# Ribose-5-phosphate isomerase (Rpia) in Mus musculus [P47968]

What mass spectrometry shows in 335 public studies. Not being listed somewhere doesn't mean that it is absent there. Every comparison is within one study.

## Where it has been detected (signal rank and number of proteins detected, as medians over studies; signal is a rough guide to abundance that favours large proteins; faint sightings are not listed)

* lung neutrophils  no. 460 of 4000 (2 studies, 450 to 480)
* forearm bone  no. 600 of 6400 (1 study)
* blood basophils  no. 500 of 3700 (1 study)
* femur  no. 690 of 6200 (1 study)
* pelvis  no. 680 of 6100 (1 study)
* bone marrow neutrophils  no. 560 of 3700 (4 studies, 320 to 880)
* preCFU-E bone marrow progenitors  no. 630 of 4400 (1 study)
* calvaria  no. 690 of 4600 (1 study)
* LM3 cells  no. 800 of 5800 (1 study)
* activated B cells  no. 940 of 7800 (2 studies, 420 to 1500)
* blood progenitor cells  no. 980 of 8300 (1 study)
* leukemia stem cells  no. 850 of 6100 (2 studies, 460 to 1200)
* blood myeloid cells  no. 900 of 6000 (1 study)
* bone marrow monocytes  no. 800 of 4100 (1 study)
* preMegE bone marrow progenitors  no. 820 of 4200 (1 study)
* rectus femoris muscle  no. 660 of 2700 (1 study)
* bronchoalveolar lavage fluid  no. 560 of 1900 (2 studies, 560 to 570)
* intestinal organoids  no. 980 of 5300 (2 studies, 560 to 1400)
* peritoneal macrophages  no. 1100 of 6800 (1 study)
* N9 microglia  no. 1100 of 6300 (1 study)
* spleen B cells  no. 1100 of 5900 (2 studies)
* pancreatic islets  no. 1300 of 7200 (4 studies, 830 to 1400)
* bone marrow  no. 780 of 2600 (5 studies, 500 to 1200)
* spleen  no. 1200 of 6300 (12 studies, middle half 1000 to 1600)
* jejunum  no. 1100 of 5400 (3 studies, 800 to 1700)
* spermatocytes  no. 1300 of 7000 (1 study)
* bone marrow pro/pre-B cells  no. 1000 of 4200 (1 study)
* gonadal adipose tissue  no. 1300 of 6400 (1 study)
* visceral adipose tissue  no. 1300 of 6300 (2 studies, 500 to 2200)
* synovial fluid  no. 750 of 2000 (1 study)
* natural killer cells  no. 1200 of 4600 (2 studies, 390 to 1900)
* bone marrow inflammatory monocytes  no. 1400 of 6700 (1 study)
* quadriceps muscle  no. 1100 of 4200 (2 studies, 720 to 1600)
* cytotoxic T cells  no. 1500 of 6600 (5 studies, 1400 to 1600)
* sperm  no. 1200 of 4200 (3 studies, 1200 to 2400)
* small cell lung cancer cells  no. 1400 of 5700 (1 study)
* Hoxb8-derived neutrophils  no. 1300 of 3900 (1 study)
* tibialis anterior muscle  no. 1100 of 2800 (1 study)
* B cells  no. 1600 of 6000 (3 studies, 930 to 3100)
* lineage-negative bone marrow cells  no. 1300 of 4000 (1 study)
* EpH4 cells  no. 880 of 1800 (1 study)
* BMA3.1A7 cells  no. 1600 of 5500 (1 study)
* subcutaneous adipose tissue  no. 1700 of 6200 (2 studies, 670 to 2600)
* cancer-associated fibroblasts  no. 1600 of 5500 (1 study)
* AML cells  no. 1600 of 5600 (1 study)
* gastrocnemius muscle  no. 1300 of 3400 (5 studies, 670 to 2200)
* marginal zone B cells  no. 1500 of 4900 (1 study)
* small intestine  no. 1700 of 6000 (2 studies, 1500 to 1900)
* splenic marginal zone B cells  no. 1500 of 4900 (1 study)
* CD8+ T cells  no. 1800 of 6500 (14 studies, middle half 1400 to 2300)
* reticulocytes  no. 980 of 2000 (1 study)
* T-cell blasts  no. 1400 of 4100 (1 study)
* activated CD4+ T cells  no. 1500 of 4600 (2 studies, 1500 to 1600)
* alveolar macrophages  no. 1500 of 4000 (1 study)
* skeletal muscle  no. 1400 of 3500 (8 studies, middle half 1200 to 1900)
* monocytic MDSCs  no. 1000 of 1900 (1 study)
* large intestine  no. 2000 of 7300 (1 study)
* BV-2 cells  no. 1800 of 6100 (4 studies, 1300 to 3900)
* spermatogonia  no. 1800 of 5900 (2 studies, 1300 to 2400)
* pancreatic cancer organoids  no. 1700 of 5100 (1 study)
* adipose tissue  no. 2000 of 6500 (1 study)
* hematopoietic progenitor cells  no. 2000 of 6600 (1 study)
* T cells  no. 1900 of 6100 (3 studies, 1500 to 2000)
* testis  no. 2100 of 7200 (5 studies, 1600 to 2700)
* saliva  no. 1300 of 2700 (1 study)
* CD4+ T cells  no. 2100 of 7100 (7 studies, 1600 to 4900)
* intestine  no. 1900 of 6000 (4 studies, 720 to 2300)
* neuroblastoma tumor  no. 2300 of 8200 (2 studies, 1200 to 3300)
* pancreatic epithelial cells  no. 1800 of 5400 (1 study)
* IMG microglial cells  no. 2200 of 7700 (2 studies, 1800 to 2700)
* splenic red pulp macrophages  no. 2100 of 6400 (1 study)
* Ba/F3 cells  no. 1900 of 4900 (3 studies, 1800 to 2500)
* preosteoclasts  no. 2000 of 5600 (1 study)
* immortalized macrophages  no. 1900 of 4900 (1 study)
* 3T3-L1 adipocytes  no. 1500 of 3000 (1 study)
* immortalized bone marrow-derived macrophages  no. 1900 of 4800 (4 studies, 1500 to 2300)
* blastocyst  no. 1800 of 4400 (3 studies, 280 to 3000)
* brown adipose tissue  no. 1800 of 4500 (10 studies, middle half 1700 to 2400)
* lymph node T cells  no. 2300 of 7000 (1 study)
* thymus  no. 2500 of 7800 (3 studies, 1800 to 2900)
* epididymal white adipose tissue  no. 1900 of 4800 (5 studies, 1200 to 2800)
* morula  no. 1900 of 4300 (2 studies, 1200 to 2600)
* mammary tumor cells  no. 1500 of 2700 (1 study)
* lung  no. 2200 of 6000 (14 studies, middle half 2000 to 2300)
* subcutaneous white adipose tissue  no. 2300 of 6100 (3 studies, 1300 to 2600)
* kidney medullary cells  no. 1900 of 4200 (1 study)
* RAW264.7 cells  no. 2100 of 5100 (4 studies, 1300 to 2700)
* MEF cells  no. 2100 of 5100 (1 study)
* C2C12 myotubes  no. 1800 of 3600 (1 study)
* activated T cells  no. 1500 of 2300 (1 study)
* intestinal epithelial cells  no. 2700 of 7300 (1 study)
* Pfa1 cells  no. 2000 of 4100 (1 study)
* muscle  no. 1900 of 3500 (2 studies, 1600 to 2100)
* cultured microglia  no. 2700 of 7000 (1 study)
* stomach  no. 2800 of 7700 (3 studies, 2500 to 3300)
* bone marrow-derived macrophages  no. 2600 of 6300 (6 studies, 1900 to 3400)
* ileum  no. 2500 of 6100 (1 study)
* round spermatids  no. 2600 of 6100 (2 studies, 2400 to 2700)
* pancreas  no. 2800 of 7400 (2 studies, 2700 to 2900)
* naive CD4+ T cells  no. 2000 of 3800 (2 studies, 2000 to 2100)
* colon (Mus musculus with Citrobacter rodentium)  no. 2300 of 4700 (1 study)
* J774A.1 cells  no. 2600 of 5900 (1 study)
* heart left ventricle  no. 2300 of 5000 (3 studies, 1900 to 3300)
* mIMCD3 cells  no. 2500 of 5400 (1 study)
* heart  no. 2300 of 4700 (15 studies, middle half 2200 to 3100)
* ovary  no. 2800 of 6900 (2 studies, 2500 to 3200)
* glomerulus  no. 2500 of 5300 (2 studies, 2100 to 2800)
* Th17 cells  no. 2300 of 4600 (2 studies, 1900 to 2700)
* colon  no. 2300 of 4400 (8 studies, middle half 2200 to 2600)
* right ventricle  no. 2400 of 4900 (2 studies, 2000 to 2800)
* mast cells  no. 2800 of 6600 (1 study)
* γδT17 cells  no. 2700 of 6100 (1 study)
* embryonic fibroblasts  no. 2800 of 6500 (15 studies, middle half 2200 to 3600)
* 8-cell embryo  no. 2200 of 3900 (2 studies, 1600 to 2800)
* Hoxb8 progenitor cells  no. 2400 of 4800 (1 study)
* small intestine epithelium  no. 2300 of 4200 (2 studies, 1800 to 2800)
* Th2 cells  no. 3000 of 7200 (2 studies, 1700 to 4400)
* bone marrow-derived dendritic cells  no. 2100 of 3200 (1 study)
* ML-1 cells  no. 3100 of 7000 (1 study)
* cortical cultures (Mus musculus with Human alphaherpesvirus 1)  no. 2400 of 4100 (1 study)
* peritoneal exudate cells  no. 2600 of 4700 (1 study)
* left ventricle  no. 2600 of 4900 (3 studies, 1900 to 3700)
* Hepa 1-6 cells  no. 2900 of 6100 (2 studies, 2600 to 3300)
* cortical cultures  no. 2500 of 4200 (1 study)
* bEnd.3 cells  no. 2800 of 5300 (2 studies, 1800 to 3900)
* late 2-cell embryo  no. 2800 of 5200 (2 studies, 2300 to 3300)
* left atrium  no. 2800 of 5300 (2 studies, 2500 to 3200)
* CLU177 cells  no. 2500 of 4100 (1 study)
* colon epithelial cells  no. 3200 of 6800 (3 studies, 1900 to 3700)
* MutuDC cells  no. 3200 of 6400 (1 study)
* MIN6 cells  no. 3600 of 8300 (1 study)
* GT1-7 cells  no. 2400 of 3700 (1 study)
* NSC-34 cells  no. 3100 of 6300 (1 study)
* proximal colon  no. 3100 of 5900 (1 study)
* right atrium  no. 3000 of 5500 (2 studies, 2300 to 3700)
* distal colon  no. 3100 of 6000 (1 study)
* E0771 cells  no. 3100 of 6000 (1 study)
* soleus muscle  no. 2800 of 4800 (5 studies, 1500 to 3300)
* kidney  no. 3300 of 6200 (12 studies, middle half 2700 to 3700)
* induced regulatory T cells  no. 2500 of 3800 (1 study)
* sciatic nerve  no. 3500 of 7000 (3 studies, 3000 to 4300)
* somites  no. 3600 of 7500 (1 study)
* tendon  no. 2500 of 3600 (1 study)
* alveolar type 2 cells  no. 2600 of 3700 (1 study)
* anterior presomitic mesoderm  no. 3700 of 7500 (1 study)
* spinal cord stem cell cultures  no. 3800 of 7700 (1 study)
* neocortex  no. 3100 of 5100 (1 study)
* peritoneal mast cells  no. 3000 of 4700 (1 study)
* cortical astrocytes  no. 3600 of 6500 (1 study)
* CGR8 cells  no. 3400 of 6000 (1 study)
* LLC cells  no. 3300 of 5500 (1 study)
* liver sinusoidal endothelial cells  no. 3600 of 6500 (1 study)
* brain endothelial cells  no. 3600 of 6400 (2 studies, 3500 to 3600)
* MH22a cells  no. 3600 of 6300 (1 study)
* glomeruli  no. 4500 of 9700 (1 study)
* kidney glomerulus  no. 4300 of 8800 (1 study)
* B16 cells  no. 3500 of 5600 (1 study)
* head  no. 3500 of 5800 (1 study)
* liver  no. 3700 of 6300 (22 studies, middle half 3200 to 4000)
* hepatocytes  no. 3500 of 5400 (2 studies, 1700 to 5300)
* NIH-3T3 cells  no. 3300 of 4900 (3 studies, 2600 to 4400)
* astrocytes  no. 3800 of 6400 (2 studies, 3300 to 4300)
* C2C12 cells  no. 3700 of 6100 (2 studies, 2600 to 4800)
* hepatoma cells  no. 4400 of 8600 (1 study)
* posterior presomitic mesoderm  no. 4100 of 7400 (1 study)
* pancreatic cancer cells  no. 4100 of 7100 (1 study)
* iKras PDAC cells  no. 3500 of 5100 (1 study)
* fibroblasts  no. 3900 of 6400 (2 studies, 2900 to 4900)
* embryo  no. 3700 of 5700 (1 study)
* thoracic aorta  no. 4500 of 7900 (1 study)
* embryonic stem cells  no. 4100 of 6500 (2 studies, 3300 to 4900)
* diaphragm  no. 4100 of 6100 (1 study)
* cerebellum  no. 4300 of 6700 (2 studies, 4200 to 4300)
* primary myoblasts  no. 4000 of 6000 (1 study)
* microglia  no. 4200 of 6300 (5 studies, 2600 to 4700)
* primary neurons  no. 5100 of 9200 (1 study)
* spinal cord  no. 4800 of 6900 (1 study)
* spinal cord macrophages  no. 5300 of 8400 (1 study)
* brain  no. 5000 of 7400 (3 studies, 3800 to 6400)
* gonadal white adipocytes  no. 5200 of 7600 (1 study)

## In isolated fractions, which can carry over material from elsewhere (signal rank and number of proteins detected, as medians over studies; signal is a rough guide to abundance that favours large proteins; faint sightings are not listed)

* bone marrow neutrophils, neutrophil extracellular traps  no. 300 of 4600 (1 study)
* bone marrow c-Kit+ cells, culture medium  no. 160 of 1000 (1 study)
* mesothelial cells, cytosol  no. 360 of 4200 (1 study)
* bone marrow neutrophils, neutrophil extracellular traps (Mus musculus with SFTS virus)  no. 480 of 4200 (1 study)
* bone marrow, cytoplasm  no. 690 of 7300 (1 study)
* RAW264.7 cells, phagosomes  no. 750 of 2800 (1 study)
* cancer-associated fibroblasts, culture medium  no. 900 of 3400 (1 study)
* small intestinal epithelial cells, cytosol  no. 1400 of 4900 (1 study)
* bone marrow, membranes  no. 2000 of 8500 (1 study)
* gonadal white adipocytes, culture medium  no. 1900 of 6900 (1 study)

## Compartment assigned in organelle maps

* actin-binding proteins  cortical neurons, primary neurons
* cytoplasm  liver

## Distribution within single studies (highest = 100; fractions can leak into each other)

* spleen 100, lung 42, thymus 25, kidney 3
* morula 100, blastocyst 89, 8-cell embryo 81, 4-cell embryo 70, down to MII oocytes 27
* BV-2 cells 100, cultured microglia 45, microglia 15
* kidney 100, liver 64, brain 46
* bone marrow 100, skeletal muscle 77, heart 71, subcutaneous white adipose tissue 65, down to brain 10
* sciatic nerve 100, paw skin 59, dorsal root ganglion 44, dorsal spinal cord 31
* fractions of neural stem cells: cytosol 100, whole 67, nucleus 25
* fractions of 4T1 cells: motile vesicles 100, 2800 g pellet 62, large extracellular vesicles 58, blebbisomes 22, down to small extracellular vesicles 11

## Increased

* quizartinib (24 h) vs untreated, in mouse Ba/F3 cells expressing FLT3-ITD with the insertion in the juxtamembrane domain: 1.6x (n=4)
* blastocyst vs full-grown oocyte, in blastocysts from C57BL/6J female x PWK/PhJ male mice, cultured in vitro from 8-cell embryos vs full-grown oocytes of C57BL/6J female mice: quantified only in Blastocyst (n=2)
* mTOR inhibitor (5 days) vs normal E4.5, in single pre-implantation mouse embryos: 1.8x (n=4)
* 4 weeks vs 1 week of age, in brain of C57BL/6J mice: 1.7x (n=9)
* CD3/CD28 stimulation for 48 h vs not stimulated, Foxk1 knockout, in CD8+ T cells from wild-type mice: 2x (n=4)
* day 3 vs day 0 of reprogramming, wild-type, in mouse embryonic fibroblasts and early iPSC colonies during reprogramming with Yamanaka factors: 3.5x (n=3)
* day 4 neutrophils vs day 0 progenitors, control cells, in neutrophils differentiated from mouse Hoxb8 cells for 4 days vs mouse Hoxb8 cell-derived progenitors, before differentiation: 3x (n=3)
* hymeglusin vs untreated control, in mouse small intestinal organoids grown in culture: 8.8x (n=3)
* CCl4 vs olive oil control, in liver of male C57BL/6 mice: 1.4x (n=3)
* hepatocyte-specific Atg7 knockout vs control, in cytoplasmic fraction of livers from 3-month-old C57BL/6 mice: 7x
* hepatocyte Atg7 knockout with p62 S351A vs control, in cytoplasmic fraction of livers from 3-month-old C57BL/6 mice: 6.9x
* IgE, IL-4 and IL-33 vs untreated, in cultured primary mouse mast cells: 1.6x (n=4)
* monocytic MDSC vs TAM, in purified monocytic myeloid-derived suppressor cells differentiated ex vivo from bone marrow of C57BL/6 mice vs ex vivo differentiated bone marrow-derived myeloid cells of C57BL/6 mice cultured in B16F0-MCSF conditioned medium: 7.9x (n=3)
* overfeeding-induced obesity vs ad libitum obesity, in conditioned medium from ex vivo cultured perigonadal adipose tissue of adult male C57BL/6J mice: 1.7x (n=5)

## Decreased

* LPS + IL-4 stimulation vs naive, in primary B cells from mouse lymph nodes, activated in culture: 1.9x (n=3)
* activated vs naive, in primary B cells from mouse lymph nodes: 2.3x (n=3)
* LPS and IL-4 (24 h) vs naive, in CD19+ B cells sorted from lymph nodes of adult C57BL/6 mice: 1.7x (n=3)
* anti-CD40 + IL-4 (40 h) vs naive, in B cells purified from lymph nodes of adult C57BL/6 mice: 2.2x (n=3)
* anti-IgM (40 h) vs naive, in B cells purified from lymph nodes of adult C57BL/6 mice: 1.5x (n=3)
* anti-IgM + anti-CD40 (40 h) vs naive, in B cells purified from lymph nodes of adult C57BL/6 mice: 1.6x (n=3)
* anti-IgM + anti-CD40 + IL-4 (40 h) vs naive, in B cells purified from lymph nodes of adult C57BL/6 mice: 1.9x (n=3)
* anti-IgM + IL-4 (40 h) vs naive, in B cells purified from lymph nodes of adult C57BL/6 mice: 2.1x (n=3)
* L-carnitine vs none, both under mTOR inhibitor for 5 days, in single pre-implantation mouse embryos: 1.6x (n=4)
* Compound 27 Elovl1 inhibitor (5 days) vs vehicle, in cytoplasmic fraction of bone marrow cells from INR leukemic mice co-cultured with bone marrow endothelial cells: 1.6x (n=3)
* neonatal vs normal-hearing adult, in cochleae of male BALB/c mice vs cochleae of adult male BALB/c mice: quantified only in Normal adult (n=3)
* CYLD-deficient vs wild-type, day 3 of reprogramming, in mouse embryonic fibroblasts and early iPSC colonies during reprogramming with Yamanaka factors: 4.2x (n=3)
* CYLD-deficient vs wild-type, day 4 of reprogramming, in mouse embryonic fibroblasts and early iPSC colonies during reprogramming with Yamanaka factors: 2.5x (n=3)
* CLPP siRNA vs control, both treated with 1.5 mM IMT for 48 h, in mouse embryonic fibroblasts: 1.7x (n=4)
* serum/LIF steady state vs 2iL ground state, in mouse E14Tg2a embryonic stem cells: quantified only in 2iL ground state (n=3)
* 96 h vs 0 h, in mouse embryonic stem cell-derived gastruloids: quantified only in 0 h (n=3)
* Ssbp1 knockout vs control, in ultrapure mitochondria isolated from hearts of 17-week-old mice: 1.9x (n=5)
* hepatocyte Tsc1 knockout with RagA GTP vs wild type, in livers of adult female mice after 24 h fasting: 1.3x (n=4)
* high-fat diet vs low-fat diet, in liver of mice: 1.9x (n=5)
* osmotic stress (sucrose 450 mosm/L, 24 h) vs control medium, both mock transfected, in mouse embryonic fibroblast (MEF) cells: 1.8x (n=5)
* osmotic stress (sucrose 450 mosm/L, 24 h) vs control medium, both Bpgm knockdown, in mouse embryonic fibroblast (MEF) cells: 1.5x (n=5)
* beta-cell Vps41 knockout vs floxed control, in pancreatic islets of female mice: 2.9x (n=3)
* IFN-γ activation vs resting, in phagosomes isolated from RAW264.7 mouse macrophages: 2.2x (n=3)
* Pkp2 conditional knockout vs control, in right ventricle of mice: 1.6x (n=5)
* exercise training vs sedentary, in triceps muscle of mice: 1.5x (n=5)

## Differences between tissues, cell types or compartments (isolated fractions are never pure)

* MoVes vs small EVs, in extracellular vesicles from mouse 4T1 breast cancer cells: 9.4x higher (n=3)
* cTECs vs mTECs, in Mus musculus: 1.4x lower (n=3)
* kidney vs brain, in Mus musculus: 2.1x higher (n=2)
* liver vs brain, in Mus musculus: 1.4x higher (n=2)
* lung vs kidney, in Mus musculus: 11x higher (n=3)
* nucleus vs whole cell input, in mouse neural stem cells: 2.7x lower (n=4)
* nucleus vs cytosol, in mouse neural stem cells: 4.1x lower (n=4)
* thymus vs spleen, in Mus musculus: 4.7x lower (n=3)